rpa-2 – Replication protein A C-terminal domain-containing protein, Caenorhabditis elegans [Q95Y97]

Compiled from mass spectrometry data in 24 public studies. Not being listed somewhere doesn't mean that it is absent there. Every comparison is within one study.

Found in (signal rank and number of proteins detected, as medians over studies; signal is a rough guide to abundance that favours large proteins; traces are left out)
  embryo	rank 360 of 1900 (1 study)
  whole body	rank 1100 of 4900 (6 studies, 710 to 2200)
  whole animal	rank 1100 of 4700 (4 studies, 910 to 1500)
  gonad	rank 960 of 2500 (1 study)
  whole organism	rank 1300 of 4100 (6 studies, 780 to 1600)
  larva	rank 1600 of 3300 (1 study)
  young adult	rank 2300 of 5200 (2 studies, 1400 to 3200)
  dauer larva	rank 1800 of 3100 (1 study)

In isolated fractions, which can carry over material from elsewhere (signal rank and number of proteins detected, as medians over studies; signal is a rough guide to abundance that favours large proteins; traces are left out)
  whole-animal lysate, soluble fraction	rank 1100 of 4000 (1 study)

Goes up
  day 6 vs day 0, wild type, in insoluble protein aggregates from Caenorhabditis elegans: 1.5× (n=3)
  ufd-3 mutant vs wild type, in whole Caenorhabditis elegans worms: 1.5× (n=3)
  added Sip1 vs no added chaperone, in insoluble fraction of lysate from non-synchronized hsp-17 deletion Caenorhabditis elegans heated at 37 °C: 3.2× (n=4)
  200 µg/mL silica nanoparticles vs water mock control, in whole 4-day-old adult Caenorhabditis elegans EG1285 unc-47p::GFP GABAergic reporter worms: 1.5× (n=6)

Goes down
  adult day 5 vs adult day 1, in single whole adult Caenorhabditis elegans worms: 3× (n=11)

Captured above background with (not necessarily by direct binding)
  SNA-2::GFP pull-down vs control beads, in anti-GFP pull-downs from embryo extracts of C. elegans expressing SNA-2::GFP: 9.1× (n=4)
  Sip1 pull-down vs pre-immune serum control, at 37 °C, in antiserum co-immunoprecipitations from lysate of mixed-stage Caenorhabditis elegans worms: 3.4× (n=3)
  Hsp16.2 pull-down vs pre-immune serum control, at 37 °C, in antiserum co-immunoprecipitations from lysate of mixed-stage Caenorhabditis elegans worms: 3.8× (n=3)

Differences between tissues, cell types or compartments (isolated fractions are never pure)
  gonad vs intestine, single-worm tissue, in Caenorhabditis elegans: 6× higher (n=6)
  gonad vs intestine, tissue pooled from five worms, in Caenorhabditis elegans: 8.8× higher (n=4)